# LOC100193626, Arginine decarboxylase in Zea mays

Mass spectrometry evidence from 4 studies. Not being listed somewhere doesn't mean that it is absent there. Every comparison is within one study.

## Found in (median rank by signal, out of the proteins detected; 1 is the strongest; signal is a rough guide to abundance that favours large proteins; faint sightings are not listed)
- leaf  #130 of 1500 (3 studies, 80 to 510)

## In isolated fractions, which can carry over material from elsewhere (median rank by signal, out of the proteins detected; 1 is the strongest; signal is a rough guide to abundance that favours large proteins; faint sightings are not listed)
- leaf, depleted of abundant proteins  #300 of 2100 (1 study)

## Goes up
- RuBisCO-depleted leaf extracts of maize inbred B73 | drought (10 days) vs well-watered, in inbred B73 | 2.8x (n=3)

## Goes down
- leaves of drought-sensitive popcorn inbred line L61 (Zea mays var. everta) | water stress vs well-watered | 2.3x (n=3)
- leaves of drought-tolerant popcorn inbred line L71 (Zea mays var. everta) | water stress vs well-watered | 3.3x (n=3)
- leaves of popcorn maize seedlings of the osmotic-tolerant inbred line 1824-2 | PEG osmotic stress vs control in tolerant line | quantified only in Tolerant control (n=3)
- leaves of popcorn maize seedlings of the osmotic-sensitive inbred line 1877-3 | PEG osmotic stress vs control in sensitive line | 74x (n=3)